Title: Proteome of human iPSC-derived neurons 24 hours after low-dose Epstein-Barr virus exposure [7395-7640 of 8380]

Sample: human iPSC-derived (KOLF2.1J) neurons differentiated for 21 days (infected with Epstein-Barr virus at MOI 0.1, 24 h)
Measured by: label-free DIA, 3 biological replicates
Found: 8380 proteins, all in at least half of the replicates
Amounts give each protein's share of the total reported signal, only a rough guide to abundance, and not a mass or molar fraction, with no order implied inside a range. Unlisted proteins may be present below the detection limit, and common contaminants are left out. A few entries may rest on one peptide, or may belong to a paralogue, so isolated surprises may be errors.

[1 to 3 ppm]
{"Gene": "A4GALT", "Protein": "Lactosylceramide 4-alpha-galactosyltransferase"}
{"Gene": "ABCB9", "Protein": "ABC-type oligopeptide transporter ABCB9"}
{"Gene": "ACAD11", "Protein": "Acyl-CoA dehydrogenase family member 11"}
{"Gene": "ACSS3", "Protein": "Acyl-CoA synthetase short-chain family member 3, mitochondrial"}
{"Gene": "ADNP2", "Protein": "Activity-dependent neuroprotector homeobox protein 2"}
{"Gene": "AGBL5", "Protein": "Cytosolic carboxypeptidase-like protein 5"}
{"Gene": "AKAP11", "Protein": "A-kinase anchor protein 11"}
{"Gene": "ALPL", "Protein": "Alkaline phosphatase, tissue-nonspecific isozyme"}
{"Gene": "ANKH", "Protein": "Mineralization regulator ANKH"}
{"Gene": "ANKRD49", "Protein": "Ankyrin repeat domain-containing protein 49"}
{"Gene": "APPBP2", "Protein": "Amyloid protein-binding protein 2"}
{"Gene": "ARHGAP24", "Protein": "Rho GTPase-activating protein 24"}
{"Gene": "ARHGAP26", "Protein": "Rho GTPase-activating protein 26"}
{"Gene": "ARMCX4", "Protein": "Armadillo repeat-containing X-linked protein 4"}
{"Gene": "ARV1", "Protein": "Protein ARV1"}
{"Gene": "BEND4", "Protein": "BEN domain-containing protein 4"}
{"Gene": "BRF2", "Protein": "Transcription factor IIIB 50 kDa subunit"}
{"Gene": "BRWD1", "Protein": "Bromodomain and WD repeat-containing protein 1"}
{"Gene": "BSDC1", "Protein": "BSD domain-containing protein 1"}
{"Gene": "C6orf120", "Protein": "UPF0669 protein C6orf120"}
{"Gene": "CABLES1", "Protein": "CDK5 and ABL1 enzyme substrate 1"}
{"Gene": "CACNA1A", "Protein": "Voltage-dependent P/Q-type calcium channel subunit alpha-1A"}
{"Gene": "CACNB4", "Protein": "Voltage-dependent L-type calcium channel subunit beta-4"}
{"Gene": "CALCOCO1", "Protein": "Calcium-binding and coiled-coil domain-containing protein 1"}
{"Gene": "CASKIN2", "Protein": "Caskin-2"}
{"Gene": "CCDC186", "Protein": "Coiled-coil domain-containing protein 186"}
{"Gene": "CCDC28B", "Protein": "Coiled-coil domain-containing protein 28B"}
{"Gene": "CEP131", "Protein": "Centrosomal protein of 131 kDa"}
{"Gene": "CEP152", "Protein": "Centrosomal protein of 152 kDa"}
{"Gene": "CFAP418", "Protein": "Cilia- and flagella-associated protein 418"}
{"Gene": "CHAF1B", "Protein": "Chromatin assembly factor 1 subunit B"}
{"Gene": "CHRD", "Protein": "Chordin"}
{"Gene": "CHST12", "Protein": "Carbohydrate sulfotransferase 12"}
{"Gene": "CIDEC", "Protein": "Lipid transferase CIDEC"}
{"Gene": "CKM", "Protein": "Creatine kinase M-type"}
{"Gene": "CKS2", "Protein": "Cyclin-dependent kinases regulatory subunit 2"}
{"Gene": "CMTR2", "Protein": "Cap-specific mRNA (nucleoside-2'-O-)-methyltransferase 2"}
{"Gene": "CNOT6L", "Protein": "CCR4-NOT transcription complex subunit 6-like"}
{"Gene": "COA6", "Protein": "Cytochrome c oxidase assembly factor 6 homolog"}
{"Gene": "CRB2", "Protein": "Protein crumbs homolog 2"}
{"Gene": "CRELD2", "Protein": "Protein disulfide isomerase CRELD2"}
{"Gene": "CRY2", "Protein": "Cryptochrome-2"}
{"Gene": "CTNNBIP1", "Protein": "Beta-catenin-interacting protein 1"}
{"Gene": "DGCR8", "Protein": "Microprocessor complex subunit DGCR8"}
{"Gene": "DGKB", "Protein": "Diacylglycerol kinase beta"}
{"Gene": "DGKD", "Protein": "Diacylglycerol kinase delta"}
{"Gene": "DLC1", "Protein": "Rho GTPase-activating protein 7"}
{"Gene": "DNAJC14", "Protein": "DnaJ homolog subfamily C member 14"}
{"Gene": "DNAJC27", "Protein": "DnaJ homolog subfamily C member 27"}
{"Gene": "DNAL4", "Protein": "Dynein axonemal light chain 4"}
{"Gene": "DPPA4", "Protein": "Developmental pluripotency-associated protein 4"}
{"Gene": "DRD2", "Protein": "D(2) dopamine receptor"}
{"Gene": "DYNLT2B", "Protein": "Dynein light chain Tctex-type protein 2B"}
{"Gene": "ELMOD1", "Protein": "ELMO domain-containing protein 1"}
{"Gene": "EPB41L4B", "Protein": "Band 4.1-like protein 4B"}
{"Gene": "EPC2", "Protein": "Enhancer of polycomb homolog 2"}
{"Gene": "ESS2", "Protein": "Splicing factor ESS-2 homolog"}
{"Gene": "EZH1", "Protein": "Histone-lysine N-methyltransferase EZH1"}
{"Gene": "FAIM2", "Protein": "Protein lifeguard 2"}
{"Gene": "FAM200B", "Protein": "Protein FAM200B"}
{"Gene": "FGGY", "Protein": "FGGY carbohydrate kinase domain-containing protein"}
{"Gene": "FOXO3", "Protein": "Forkhead box protein O3"}
{"Gene": "FOXRED2", "Protein": "FAD-dependent oxidoreductase domain-containing protein 2"}
{"Gene": "GALNT7", "Protein": "N-acetylgalactosaminyltransferase 7"}
{"Gene": "GATC", "Protein": "Glutamyl-tRNA(Gln) amidotransferase subunit C, mitochondrial"}
{"Gene": "GEMIN2", "Protein": "Gem-associated protein 2"}
{"Gene": "GLRB", "Protein": "Glycine receptor subunit beta"}
{"Gene": "GPALPP1", "Protein": "GPALPP motifs-containing protein 1"}
{"Gene": "GPR161", "Protein": "G-protein coupled receptor 161"}
{"Gene": "GPR180", "Protein": "Integral membrane protein GPR180"}
{"Gene": "GPRC5C", "Protein": "G-protein coupled receptor family C group 5 member C"}
{"Gene": "GRM4", "Protein": "Metabotropic glutamate receptor 4"}
{"Gene": "GTPBP8", "Protein": "GTP-binding protein 8"}
{"Gene": "HAPLN1", "Protein": "Hyaluronan and proteoglycan link protein 1"}
{"Gene": "HAUS2", "Protein": "HAUS augmin-like complex subunit 2"}
{"Gene": "HAUS6", "Protein": "HAUS augmin-like complex subunit 6"}
{"Gene": "HERC3", "Protein": "Probable E3 ubiquitin-protein ligase HERC3"}
{"Gene": "HMGXB4", "Protein": "HMG domain-containing protein 4"}
{"Gene": "HS3ST1", "Protein": "Heparan sulfate glucosamine 3-O-sulfotransferase 1"}
{"Gene": "HSCB", "Protein": "Iron-sulfur cluster co-chaperone protein HscB"}
{"Gene": "HSF1", "Protein": "Heat shock factor protein 1"}
{"Gene": "IFNGR1", "Protein": "Interferon gamma receptor 1"}
{"Gene": "IFT57", "Protein": "Intraflagellar transport protein 57 homolog"}
{"Gene": "IKBKB", "Protein": "Inhibitor of nuclear factor kappa-B kinase subunit beta"}
{"Gene": "JOSD1", "Protein": "Josephin-1"}
{"Gene": "KCNH7", "Protein": "Voltage-gated inwardly rectifying potassium channel KCNH7"}
{"Gene": "KCNJ11", "Protein": "ATP-sensitive inward rectifier potassium channel 11"}
{"Gene": "KCNQ3", "Protein": "Potassium voltage-gated channel subfamily KQT member 3"}
{"Gene": "KIF15", "Protein": "Kinesin-like protein KIF15"}
{"Gene": "KIFC1", "Protein": "Kinesin-like protein KIFC1"}
{"Gene": "KIFC3", "Protein": "Kinesin-like protein KIFC3"}
{"Gene": "KLHL24", "Protein": "Kelch-like protein 24"}
{"Gene": "KLHL29", "Protein": "Kelch-like protein 29"}
{"Gene": "KLHL36", "Protein": "Kelch-like protein 36"}
{"Gene": "KLHL5/KLHL1/KLHL4", "Protein": "Kelch-like protein 5"}
{"Gene": "LATS1", "Protein": "Serine/threonine-protein kinase LATS1"}
{"Gene": "LGI4", "Protein": "Leucine-rich repeat LGI family member 4"}
{"Gene": "LIAS", "Protein": "Lipoyl synthase, mitochondrial"}
{"Gene": "LIMD1", "Protein": "LIM domain-containing protein 1"}
{"Gene": "LINGO2", "Protein": "Leucine-rich repeat and immunoglobulin-like domain-containing nogo receptor-interacting protein 2"}
{"Gene": "LOXL1", "Protein": "Lysyl oxidase homolog 1"}
{"Gene": "LPL", "Protein": "Lipoprotein lipase"}
{"Gene": "LRATD2", "Protein": "Protein LRATD2"}
{"Gene": "LRIF1", "Protein": "Ligand-dependent nuclear receptor-interacting factor 1"}
{"Gene": "LZTS3", "Protein": "Leucine zipper putative tumor suppressor 3"}
{"Gene": "MAP3K13", "Protein": "Mitogen-activated protein kinase kinase kinase 13"}
{"Gene": "MAP4K2", "Protein": "Mitogen-activated protein kinase kinase kinase kinase 2"}
{"Gene": "MARCHF9", "Protein": "E3 ubiquitin-protein ligase MARCHF9"}
{"Gene": "MARF1", "Protein": "Meiosis regulator and mRNA stability factor 1"}
{"Gene": "MED13", "Protein": "Mediator of RNA polymerase II transcription subunit 13"}
{"Gene": "MFSD9", "Protein": "Major facilitator superfamily domain-containing protein 9"}
{"Gene": "MGAT1", "Protein": "Alpha-1,3-mannosyl-glycoprotein 2-beta-N-acetylglucosaminyltransferase"}
{"Gene": "MGLL", "Protein": "Monoglyceride lipase"}
{"Gene": "MIEF2", "Protein": "Mitochondrial dynamics protein MID49"}
{"Gene": "MKLN1", "Protein": "Muskelin"}
{"Gene": "MNAT1", "Protein": "CDK-activating kinase assembly factor MAT1"}
{"Gene": "MOAP1", "Protein": "Modulator of apoptosis 1"}
{"Gene": "MOSPD1", "Protein": "Motile sperm domain-containing protein 1"}
{"Gene": "MOSPD3", "Protein": "Motile sperm domain-containing protein 3"}
{"Gene": "MPDZ", "Protein": "Multiple PDZ domain protein"}
{"Gene": "MTF2", "Protein": "Metal-response element-binding transcription factor 2"}
{"Gene": "MTHFSD", "Protein": "Methenyltetrahydrofolate synthase domain-containing protein"}
{"Gene": "MTRF1", "Protein": "Peptide chain release factor 1, mitochondrial"}
{"Gene": "MTURN", "Protein": "Maturin"}
{"Gene": "NAT1", "Protein": "Arylamine N-acetyltransferase 1"}
{"Gene": "NCAPH", "Protein": "Condensin complex subunit 2"}
{"Gene": "NDC80", "Protein": "Kinetochore protein NDC80 homolog"}
{"Gene": "NFIL3", "Protein": "Nuclear factor interleukin-3-regulated protein"}
{"Gene": "NFYA", "Protein": "Nuclear transcription factor Y subunit alpha"}
{"Gene": "NSUN3", "Protein": "tRNA (cytosine(34)-C(5))-methyltransferase, mitochondrial"}
{"Gene": "NTAN1", "Protein": "Protein N-terminal asparagine amidohydrolase"}
{"Gene": "NTN3", "Protein": "Netrin-3"}
{"Gene": "NUDT18", "Protein": "8-oxo-dGDP phosphatase NUDT18"}
{"Gene": "OGG1", "Protein": "N-glycosylase/DNA lyase"}
{"Gene": "PAPOLG", "Protein": "Poly(A) polymerase gamma"}
{"Gene": "PASK", "Protein": "PAS domain-containing serine/threonine-protein kinase"}
{"Gene": "PDCD7", "Protein": "Programmed cell death protein 7"}
{"Gene": "PDZD7", "Protein": "PDZ domain-containing protein 7"}
{"Gene": "PHLDA3", "Protein": "Pleckstrin homology-like domain family A member 3"}
{"Gene": "PIGH", "Protein": "Phosphatidylinositol N-acetylglucosaminyltransferase subunit H"}
{"Gene": "PINX1", "Protein": "PIN2/TERF1-interacting telomerase inhibitor 1"}
{"Gene": "PLA2G4C", "Protein": "Cytosolic phospholipase A2 gamma"}
{"Gene": "PLEKHG5", "Protein": "Pleckstrin homology domain-containing family G member 5"}
{"Gene": "PLK1", "Protein": "Serine/threonine-protein kinase PLK1"}
{"Gene": "PNISR", "Protein": "Arginine/serine-rich protein PNISR"}
{"Gene": "PNMA1", "Protein": "Paraneoplastic antigen Ma1"}
{"Gene": "POLA2", "Protein": "DNA polymerase alpha subunit B"}
{"Gene": "POLR1H", "Protein": "DNA-directed RNA polymerase I subunit RPA12"}
{"Gene": "PPP2R3A/PPP2R3B", "Protein": "Serine/threonine-protein phosphatase 2A regulatory subunit B'' subunit alpha"}
{"Gene": "PPP2R3B", "Protein": "Serine/threonine-protein phosphatase 2A regulatory subunit B'' subunit beta"}
{"Gene": "PSME3IP1", "Protein": "PSME3-interacting protein"}
{"Gene": "PTAR1", "Protein": "Protein prenyltransferase alpha subunit repeat-containing protein 1"}
{"Gene": "PTK2B", "Protein": "Protein-tyrosine kinase 2-beta"}
{"Gene": "PUSL1", "Protein": "tRNA pseudouridine synthase-like 1"}
{"Gene": "PYROXD1", "Protein": "Pyridine nucleotide-disulfide oxidoreductase domain-containing protein 1"}
{"Gene": "QSOX1", "Protein": "Sulfhydryl oxidase 1"}
{"Gene": "R3HDM4", "Protein": "R3H domain-containing protein 4"}
{"Gene": "RBM23", "Protein": "Probable RNA-binding protein 23"}
{"Gene": "REEP3", "Protein": "Receptor expression-enhancing protein 3"}
{"Gene": "REL", "Protein": "Proto-oncogene c-Rel"}
{"Gene": "RENBP", "Protein": "N-acylglucosamine 2-epimerase"}
{"Gene": "REXO4", "Protein": "RNA exonuclease 4"}
{"Gene": "RFTN1", "Protein": "Raftlin"}
{"Gene": "RIMKLA", "Protein": "N-acetylaspartylglutamate synthase A"}
{"Gene": "RMI2", "Protein": "RecQ-mediated genome instability protein 2"}
{"Gene": "RPAP2", "Protein": "Putative RNA polymerase II subunit B1 CTD phosphatase RPAP2"}
{"Gene": "RPS6KA4", "Protein": "Ribosomal protein S6 kinase alpha-4"}
{"Gene": "RPUSD4", "Protein": "Pseudouridylate synthase RPUSD4, mitochondrial"}
{"Gene": "RRN3", "Protein": "RNA polymerase I-specific transcription initiation factor RRN3"}
{"Gene": "RRP36", "Protein": "Ribosomal RNA processing protein 36 homolog"}
{"Gene": "RUNX1T1/CBFA2T2", "Protein": "Protein CBFA2T1"}
{"Gene": "RUSC2", "Protein": "AP-4 complex accessory subunit RUSC2"}
{"Gene": "S100A13", "Protein": "Protein S100-A13"}
{"Gene": "SALL1", "Protein": "Sal-like protein 1"}
{"Gene": "SENP6", "Protein": "Sentrin-specific protease 6"}
{"Gene": "SESN1", "Protein": "Sestrin-1"}
{"Gene": "SGCB", "Protein": "Beta-sarcoglycan"}
{"Gene": "SHISA7", "Protein": "Protein shisa-7"}
{"Gene": "SLC17A7", "Protein": "Vesicular glutamate transporter 1"}
{"Gene": "SLC31A1", "Protein": "High affinity copper uptake protein 1"}
{"Gene": "SLC35C2", "Protein": "Solute carrier family 35 member C2"}
{"Gene": "SLC39A9", "Protein": "Zinc transporter ZIP9"}
{"Gene": "SLC7A6OS", "Protein": "Probable RNA polymerase II nuclear localization protein SLC7A6OS"}
{"Gene": "SMC1B", "Protein": "Structural maintenance of chromosomes protein 1B"}
{"Gene": "SMIM11", "Protein": "Small integral membrane protein 11"}
{"Gene": "SMIM7", "Protein": "Small integral membrane protein 7"}
{"Gene": "SMYD4", "Protein": "Protein-lysine N-methyltransferase SMYD4"}
{"Gene": "SP3", "Protein": "Transcription factor Sp3"}
{"Gene": "SPDL1", "Protein": "Protein Spindly"}
{"Gene": "SPTB", "Protein": "Spectrin beta chain, erythrocytic"}
{"Gene": "SREK1IP1", "Protein": "Protein SREK1IP1"}
{"Gene": "STX4", "Protein": "Syntaxin-4"}
{"Gene": "STXBP2", "Protein": "Syntaxin-binding protein 2"}
{"Gene": "SUV39H2", "Protein": "Histone-lysine N-methyltransferase SUV39H2"}
{"Gene": "TAF1C", "Protein": "TATA box-binding protein-associated factor RNA polymerase I subunit C"}
{"Gene": "TAF1L/TAF1", "Protein": "Transcription initiation factor TFIID subunit 1-like"}
{"Gene": "TANGO2", "Protein": "Transport and Golgi organization protein 2 homolog"}
{"Gene": "TBCCD1", "Protein": "TBCC domain-containing protein 1"}
{"Gene": "TCEAL4", "Protein": "Transcription elongation factor A protein-like 4"}
{"Gene": "TCF12", "Protein": "Transcription factor 12"}
{"Gene": "TENM1", "Protein": "Teneurin-1"}
{"Gene": "TGFBI", "Protein": "Transforming growth factor-beta-induced protein ig-h3"}
{"Gene": "THTPA", "Protein": "Thiamine-triphosphatase"}
{"Gene": "TIMM10B", "Protein": "Mitochondrial import inner membrane translocase subunit Tim10 B"}
{"Gene": "TINF2", "Protein": "TERF1-interacting nuclear factor 2"}
{"Gene": "TIRAP", "Protein": "Toll/interleukin-1 receptor domain-containing adapter protein"}
{"Gene": "TLCD3A", "Protein": "TLC domain-containing protein 3A"}
{"Gene": "TMCC3", "Protein": "Transmembrane and coiled-coil domain protein 3"}
{"Gene": "TMEM161A", "Protein": "Transmembrane protein 161A"}
{"Gene": "TMEM168", "Protein": "Transmembrane protein 168"}
{"Gene": "TMEM248", "Protein": "Transmembrane protein 248"}
{"Gene": "TMEM39B", "Protein": "Transmembrane protein 39B"}
{"Gene": "TMEM62", "Protein": "Transmembrane protein 62"}
{"Gene": "TMEM74B", "Protein": "Transmembrane protein 74B"}
{"Gene": "TMUB2", "Protein": "Transmembrane and ubiquitin-like domain-containing protein 2"}
{"Gene": "TOMM7", "Protein": "Mitochondrial import receptor subunit TOM7 homolog"}
{"Gene": "TOP3A", "Protein": "DNA topoisomerase 3-alpha"}
{"Gene": "TPK1", "Protein": "Thiamine pyrophosphokinase 1"}
{"Gene": "TRGC2/TRGC1", "Protein": "T cell receptor gamma constant 2"}
{"Gene": "TRIM11", "Protein": "E3 ubiquitin-protein ligase TRIM11"}
{"Gene": "TRIM16/TRIM16L", "Protein": "Tripartite motif-containing protein 16"}
{"Gene": "TRIM62", "Protein": "E3 ubiquitin-protein ligase TRIM62"}
{"Gene": "TTF1", "Protein": "Transcription termination factor 1"}
{"Gene": "USP42", "Protein": "Ubiquitin carboxyl-terminal hydrolase 42"}
{"Gene": "USP54", "Protein": "Ubiquitin carboxyl-terminal hydrolase 54"}
{"Gene": "USP6NL", "Protein": "USP6 N-terminal-like protein"}
{"Gene": "XYLT2", "Protein": "Xylosyltransferase 2"}
{"Gene": "ZC3H8", "Protein": "Zinc finger CCCH domain-containing protein 8"}
{"Gene": "ZDBF2", "Protein": "DBF4-type zinc finger-containing protein 2"}
{"Gene": "ZFP37", "Protein": "Zinc finger protein 37 homolog"}
{"Gene": "ZKSCAN3/ZNF311/ZKSCAN4", "Protein": "Zinc finger protein with KRAB and SCAN domains 3"}
{"Gene": "ZKSCAN8", "Protein": "Zinc finger protein with KRAB and SCAN domains 8"}
{"Gene": "ZNF143", "Protein": "Zinc finger protein 143"}
{"Gene": "ZNF148", "Protein": "Zinc finger protein 148"}
{"Gene": "ZNF195", "Protein": "Zinc finger protein 195"}
{"Gene": "ZNF256/ZNF211/ZNF773/…", "Protein": "Zinc finger protein 256"}
{"Gene": "ZNF384", "Protein": "Zinc finger protein 384"}
{"Gene": "ZNF574", "Protein": "Zinc finger protein 574"}
{"Gene": "ZNF593", "Protein": "Zinc finger protein 593"}
{"Gene": "ZNF664", "Protein": "Zinc finger protein 664"}
{"Gene": "ZNF672", "Protein": "Zinc finger protein 672"}
{"Gene": "ZNF737", "Protein": "Zinc finger protein 737"}
{"Gene": "ZNF770", "Protein": "Zinc finger protein 770"}
{"Gene": "ZNF771", "Protein": "Zinc finger protein 771"}
{"Gene": "ZNF805/ZNF264", "Protein": "Zinc finger protein 805"}
{"Gene": "ZSWIM5", "Protein": "Zinc finger SWIM domain-containing protein 5"}